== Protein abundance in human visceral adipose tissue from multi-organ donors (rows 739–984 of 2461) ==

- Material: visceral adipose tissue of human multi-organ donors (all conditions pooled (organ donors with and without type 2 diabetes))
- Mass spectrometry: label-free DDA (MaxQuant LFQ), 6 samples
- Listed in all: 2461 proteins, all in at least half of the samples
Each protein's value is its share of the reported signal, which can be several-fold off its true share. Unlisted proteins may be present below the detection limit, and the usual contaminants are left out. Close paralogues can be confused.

Gene	Name	Share (ppm)	Found in
HCLS1	Hematopoietic lineage cell-specific protein	110	6/6
S100A12	Protein S100-A12	110	6/6
UBE2N/UBE2NL	Ubiquitin-conjugating enzyme E2 N	110	6/6
MTARC1	Mitochondrial amidoxime-reducing component 1	110	6/6
LGMN	Legumain	110	6/6
SNTB2	Beta-2-syntrophin	110	6/6
HNRNPC	Heterogeneous nuclear ribonucleoproteins C1/C2	110	6/6
GPD2	Glycerol-3-phosphate dehydrogenase, mitochondrial	110	6/6
CNN3	Calponin-3	100	6/6
HSPA4	Heat shock 70 kDa protein 4	100	6/6
KARS1	Lysine--tRNA ligase	100	6/6
ADIPOQ	Adiponectin	100	6/6
RPL11	Large ribosomal subunit protein uL5	100	6/6
AGL	Glycogen debranching enzyme	100	6/6
PSMA1	Proteasome subunit alpha type-1	100	6/6
RPSA	Small ribosomal subunit protein uS2	100	6/6
MYL1	Myosin light chain 1/3, skeletal muscle isoform	100	6/6
ACADM	Medium-chain specific acyl-CoA dehydrogenase, mitochondrial	100	6/6
ME1	NADP-dependent malic enzyme	100	6/6
PAFAH1B1	Platelet-activating factor acetylhydrolase IB subunit beta	100	6/6
C4BPA	C4b-binding protein alpha chain	100	6/6
HMGN2/HMGN3	Non-histone chromosomal protein HMG-17	100	3/6
FKBP5	Peptidyl-prolyl cis-trans isomerase FKBP5	100	6/6
NDUFA9	NADH dehydrogenase [ubiquinone] 1 alpha subcomplex subunit 9, mitochondrial	100	6/6
DYNC1I2	Cytoplasmic dynein 1 intermediate chain 2	100	6/6
USP5	Ubiquitin carboxyl-terminal hydrolase 5	100	6/6
PTMA	Prothymosin alpha	100	6/6
NSF	Vesicle-fusing ATPase	100	6/6
OTUB1	Ubiquitin thioesterase OTUB1	100	6/6
MT-CO2	Cytochrome c oxidase subunit 2	100	5/6
PON1	Serum paraoxonase/arylesterase 1	100	6/6
FLOT2	Flotillin-2	100	6/6
AIFM2	Ferroptosis suppressor protein 1	100	6/6
CKMT2	Creatine kinase S-type, mitochondrial	100	6/6
SET/SETSIP	Protein SET	100	6/6
PSMD6	26S proteasome non-ATPase regulatory subunit 6	100	6/6
PALM2AKAP2	PALM2-AKAP2 fusion protein	100	6/6
COX6A1	Cytochrome c oxidase subunit 6A1, mitochondrial	100	6/6
PECAM1	Platelet endothelial cell adhesion molecule	100	6/6
ACAD9	Complex I assembly factor ACAD9, mitochondrial	100	6/6
PSMA7	Proteasome subunit alpha type-7	99	6/6
AP2B1	AP-2 complex subunit beta	98	6/6
GPD1L	Glycerol-3-phosphate dehydrogenase 1-like protein	98	6/6
SLC25A6	ADP/ATP translocase 3	98	6/6
LIMS1	LIM and senescent cell antigen-like-containing domain protein 1	98	6/6
CAST	Calpastatin	98	6/6
CTNNB1	Catenin beta-1	98	6/6
CD163	Scavenger receptor cysteine-rich type 1 protein M130	97	6/6
SORBS2	Sorbin and SH3 domain-containing protein 2	97	6/6
FABP1	Fatty acid-binding protein, liver	97	6/6
DNPEP	Aspartyl aminopeptidase	97	6/6
NIPSNAP3A	Protein NipSnap homolog 3A	97	6/6
RPS14	Small ribosomal subunit protein uS11	97	6/6
NDUFAB1	Acyl carrier protein, mitochondrial	97	6/6
PRKDC	DNA-dependent protein kinase catalytic subunit	97	6/6
MATR3	Matrin-3	97	6/6
SSR4	Translocon-associated protein subunit delta	97	6/6
ILF3	Interleukin enhancer-binding factor 3	96	6/6
DDX3X/DDX3Y	ATP-dependent RNA helicase DDX3X	96	6/6
MARCKS	Myristoylated alanine-rich C-kinase substrate	96	6/6
TRARG1	Trafficking regulator of GLUT4 1	96	6/6
COTL1	Coactosin-like protein	96	6/6
HP1BP3	Heterochromatin protein 1-binding protein 3	95	6/6
CKM	Creatine kinase M-type	95	6/6
SLMAP	Sarcolemmal membrane-associated protein	95	6/6
SEC22B	Vesicle-trafficking protein SEC22b	95	6/6
SUCLG1	Succinate--CoA ligase [ADP/GDP-forming] subunit alpha, mitochondrial	95	6/6
BST2	Bone marrow stromal antigen 2	94	6/6
SSB	Lupus La protein	94	6/6
ATP6V1B2	V-type proton ATPase subunit B, brain isoform	94	6/6
HK1	Hexokinase-1	93	6/6
ALDH7A1	Alpha-aminoadipic semialdehyde dehydrogenase	93	6/6
EIF3I	Eukaryotic translation initiation factor 3 subunit I	93	6/6
CLTA	Clathrin light chain A	93	6/6
RPS27	Small ribosomal subunit protein eS27	93	6/6
RPS19	Small ribosomal subunit protein eS19	93	6/6
XPO1	Exportin-1	92	6/6
UQCRFS1/UQCRFS1P1	Cytochrome b-c1 complex subunit Rieske, mitochondrial	92	6/6
ARCN1	Coatomer subunit delta	92	6/6
MLEC	Malectin	92	6/6
PCK2	Phosphoenolpyruvate carboxykinase [GTP], mitochondrial	91	6/6
VAPB	Vesicle-associated membrane protein-associated protein B/C	91	6/6
DAG1	Dystroglycan 1	91	6/6
GPX1	Glutathione peroxidase 1	91	6/6
PCCB	Propionyl-CoA carboxylase beta chain, mitochondrial	91	6/6
IVD	Isovaleryl-CoA dehydrogenase, mitochondrial	91	6/6
NIBAN1	Protein Niban 1	90	6/6
RPL27	Large ribosomal subunit protein eL27	90	6/6
GSTM2	Glutathione S-transferase Mu 2	90	6/6
CYFIP1/CYFIP2	Cytoplasmic FMR1-interacting protein 1	90	6/6
CISD1	CDGSH iron-sulfur domain-containing protein 1	90	6/6
F2	Prothrombin	90	6/6
ACSS2	Acetyl-coenzyme A synthetase, cytoplasmic	89	6/6
EPRS1	Bifunctional glutamate/proline--tRNA ligase	89	6/6
STAT1	Signal transducer and activator of transcription 1-alpha/beta	89	6/6
ECHDC3	Enoyl-CoA hydratase domain-containing protein 3, mitochondrial	89	6/6
THBS1	Thrombospondin-1	89	6/6
ZYX	Zyxin	88	6/6
IFITM3	Interferon-induced transmembrane protein 3	88	6/6
SYPL1	Synaptophysin-like protein 1	88	6/6
RPL27A	Large ribosomal subunit protein uL15	88	6/6
AHCYL1/AHCYL2	S-adenosylhomocysteine hydrolase-like protein 1	88	6/6
OPA1	Dynamin-like GTPase OPA1, mitochondrial	88	6/6
CACNA2D1	Voltage-dependent calcium channel subunit alpha-2/delta-1	88	6/6
CFL2	Cofilin-2	88	6/6
MAPRE1	Microtubule-associated protein RP/EB family member 1	88	6/6
PA2G4	Proliferation-associated protein 2G4	87	6/6
STAB1	Stabilin-1	87	6/6
RPS17	Small ribosomal subunit protein eS17	87	6/6
QARS1	Glutamine--tRNA ligase	87	6/6
RPL7A	Large ribosomal subunit protein eL8	87	6/6
BCAM	Basal cell adhesion molecule	87	6/6
PSMA3	Proteasome subunit alpha type-3	87	6/6
GNG2	Guanine nucleotide-binding protein G(I)/G(S)/G(O) subunit gamma-2	87	6/6
HMGB2	High mobility group protein B2	87	6/6
GFPT1	Glutamine--fructose-6-phosphate aminotransferase [isomerizing] 1	87	6/6
GNG12	Guanine nucleotide-binding protein G(I)/G(S)/G(O) subunit gamma-12	87	6/6
EIF3B	Eukaryotic translation initiation factor 3 subunit B	87	6/6
NAGK	N-acetyl-D-glucosamine kinase	87	6/6
AARS1	Alanine--tRNA ligase, cytoplasmic	87	6/6
NDUFS2	NADH dehydrogenase [ubiquinone] iron-sulfur protein 2, mitochondrial	86	6/6
NAP1L4	Nucleosome assembly protein 1-like 4	86	6/6
CFD	Complement factor D	86	6/6
PNP	Purine nucleoside phosphorylase	85	6/6
H1-0	Histone H1.0	85	6/6
VCAN	Versican core protein	85	6/6
COX5B	Cytochrome c oxidase subunit 5B, mitochondrial	85	6/6
PSMD3	26S proteasome non-ATPase regulatory subunit 3	85	6/6
ATP5PO	ATP synthase peripheral stalk subunit OSCP, mitochondrial	85	6/6
SEC31A	Protein transport protein Sec31A	85	6/6
EPB41L1	Band 4.1-like protein 1	85	6/6
SCP2	Sterol carrier protein 2	84	6/6
EEF1B2	Elongation factor 1-beta	84	6/6
NDRG1	Protein NDRG1	84	6/6
DBNL	Drebrin-like protein	84	6/6
FLII	Protein flightless-1 homolog	84	6/6
NOMO1/NOMO2/NOMO3	BOS complex subunit NOMO1	84	6/6
SURF4	Surfeit locus protein 4	84	6/6
RPS16	Small ribosomal subunit protein uS9	84	6/6
HAGH	Hydroxyacylglutathione hydrolase, mitochondrial	84	6/6
HNMT	Histamine N-methyltransferase	84	6/6
PHPT1	14 kDa phosphohistidine phosphatase	84	6/6
VPS13C	Intermembrane lipid transfer protein VPS13C	83	6/6
PSMD13	26S proteasome non-ATPase regulatory subunit 13	83	6/6
STRAP	Serine-threonine kinase receptor-associated protein	83	6/6
RPS11	Small ribosomal subunit protein uS17	83	6/6
RPL13	Large ribosomal subunit protein eL13	83	6/6
PYGM	Glycogen phosphorylase, muscle form	83	6/6
C1S	Complement C1s subcomponent	83	6/6
AGPAT2	1-acyl-sn-glycerol-3-phosphate acyltransferase beta	82	5/6
ADH4	All-trans-retinol dehydrogenase [NAD(+)] ADH4	82	6/6
ALDOC	Fructose-bisphosphate aldolase C	82	6/6
PPA2	Inorganic pyrophosphatase 2, mitochondrial	82	6/6
PODN	Podocan	82	6/6
EML1	Echinoderm microtubule-associated protein-like 1	81	6/6
ACSS3	Acyl-CoA synthetase short-chain family member 3, mitochondrial	81	6/6
BIN1	Myc box-dependent-interacting protein 1	81	6/6
PNPLA2	Patatin-like phospholipase domain-containing protein 2	81	6/6
PRKAR2A	cAMP-dependent protein kinase type II-alpha regulatory subunit	81	6/6
PICALM	Phosphatidylinositol-binding clathrin assembly protein	81	6/6
HNRNPM	Heterogeneous nuclear ribonucleoprotein M	80	6/6
NDUFV1	NADH dehydrogenase [ubiquinone] flavoprotein 1, mitochondrial	80	6/6
RTCB	RNA-splicing ligase RtcB homolog	80	6/6
ILF2	Interleukin enhancer-binding factor 2	80	6/6
TMED10	Transmembrane emp24 domain-containing protein 10	80	6/6
SNX5	Sorting nexin-5	79	6/6
AP2M1	AP-2 complex subunit mu	79	6/6
EFEMP1	EGF-containing fibulin-like extracellular matrix protein 1	79	6/6
SEC23A	Protein transport protein Sec23A	79	6/6
HSD17B11	Estradiol 17-beta-dehydrogenase 11	78	6/6
RARS1	Arginine--tRNA ligase, cytoplasmic	78	6/6
CTNND1	Catenin delta-1	78	6/6
FBLN2	Fibulin-2	78	6/6
LETM1	Mitochondrial proton/calcium exchanger protein	78	6/6
NT5E	5'-nucleotidase	78	6/6
C1R	Complement C1r subcomponent	77	6/6
SHMT1	Serine hydroxymethyltransferase, cytosolic	77	6/6
RDH5	Retinol dehydrogenase 5	77	6/6
EIF3L	Eukaryotic translation initiation factor 3 subunit L	77	6/6
CPM	Carboxypeptidase M	77	6/6
CTSC	Dipeptidyl peptidase 1	77	6/6
NONO	Non-POU domain-containing octamer-binding protein	77	6/6
PSMC2	26S proteasome regulatory subunit 7	77	6/6
AP2A1	AP-2 complex subunit alpha-1	76	6/6
MPRIP	Myosin phosphatase Rho-interacting protein	76	6/6
PAFAH1B2	Platelet-activating factor acetylhydrolase IB subunit alpha2	76	6/6
RAB21	Ras-related protein Rab-21	76	6/6
PPM1F	Protein phosphatase 1F	76	6/6
TGFB1I1	Transforming growth factor beta-1-induced transcript 1 protein	76	6/6
SUSD2	Sushi domain-containing protein 2	75	6/6
REEP5	Receptor expression-enhancing protein 5	75	6/6
SRSF3	Serine/arginine-rich splicing factor 3	75	6/6
APEX1	DNA repair nuclease/redox regulator APEX1	75	6/6
CYCS	Cytochrome c	75	6/6
HSD17B12	Very-long-chain 3-oxoacyl-CoA reductase	75	6/6
ATP5MG	ATP synthase F(0) complex subunit g, mitochondrial	75	5/6
ATP6V1A	V-type proton ATPase catalytic subunit A	75	6/6
SLC25A20	Mitochondrial carnitine/acylcarnitine carrier protein	74	6/6
PREP	Prolyl endopeptidase	74	6/6
IDH3B	Isocitrate dehydrogenase [NAD] subunit beta, mitochondrial	74	6/6
OLFML1	Olfactomedin-like protein 1	74	6/6
PSMA2	Proteasome subunit alpha type-2	74	6/6
GIMAP4	GTPase IMAP family member 4	74	6/6
UGDH	UDP-glucose 6-dehydrogenase	74	6/6
SFXN3	Sideroflexin-3	74	6/6
ACY1	Aminoacylase-1	73	6/6
PTPN11	Tyrosine-protein phosphatase non-receptor type 11	73	6/6
PGM3	Phosphoacetylglucosamine mutase	73	6/6
KRT8	Keratin, type II cytoskeletal 8	73	6/6
SCRN2	Secernin-2	73	6/6
GSTK1	Glutathione S-transferase kappa 1	73	6/6
HLA-B	HLA class I histocompatibility antigen, B alpha chain	73	6/6
SULT1A1/SULT1A2	Sulfotransferase 1A1	73	6/6
CMPK1	UMP-CMP kinase	72	6/6
PDHB	Pyruvate dehydrogenase E1 component subunit beta, mitochondrial	72	6/6
PLTP	Phospholipid transfer protein	72	6/6
UBE2L3/UBE2L5	Ubiquitin-conjugating enzyme E2 L3	72	6/6
GNAQ	Guanine nucleotide-binding protein G(q) subunit alpha	72	6/6
NDUFA5	NADH dehydrogenase [ubiquinone] 1 alpha subcomplex subunit 5	72	6/6
HLA-DRB1	HLA class II histocompatibility antigen, DRB1 beta chain	72	6/6
ANK1	Ankyrin-1	72	5/6
RPL21	Large ribosomal subunit protein eL21	72	5/6
LMAN2	Vesicular integral-membrane protein VIP36	72	6/6
LNPEP	Leucyl-cystinyl aminopeptidase	72	6/6
TNKS1BP1	182 kDa tankyrase-1-binding protein	72	6/6
RFTN1	Raftlin	71	6/6
INF2	Inverted formin-2	71	6/6
STAT3	Signal transducer and activator of transcription 3	71	6/6
RPL26L1	Ribosomal protein uL24-like	71	6/6
ERGIC1	Endoplasmic reticulum-Golgi intermediate compartment protein 1	70	6/6
GSPT1/GSPT2	Eukaryotic peptide chain release factor GTP-binding subunit ERF3A	70	6/6
SLC19A3	Thiamine transporter 2	70	6/6
GOT1	Aspartate aminotransferase, cytoplasmic	70	6/6
RNPEP	Aminopeptidase B	70	6/6
FBP1	Fructose-1,6-bisphosphatase 1	70	6/6
HEBP2	Heme-binding protein 2	69	6/6
RRAS2	Ras-related protein R-Ras2	69	6/6
CPB1	Carboxypeptidase B	69	5/6
SNX6	Sorting nexin-6	69	6/6
KRT18	Keratin, type I cytoskeletal 18	69	6/6
SLC25A11	Mitochondrial 2-oxoglutarate/malate carrier protein	69	6/6
MRE11	Double-strand break repair protein MRE11	69	6/6
ANO6	Anoctamin-6	69	6/6
CD14	Monocyte differentiation antigen CD14	69	5/6
NSFL1C	NSFL1 cofactor p47	69	6/6
SF3B3	Splicing factor 3B subunit 3	68	6/6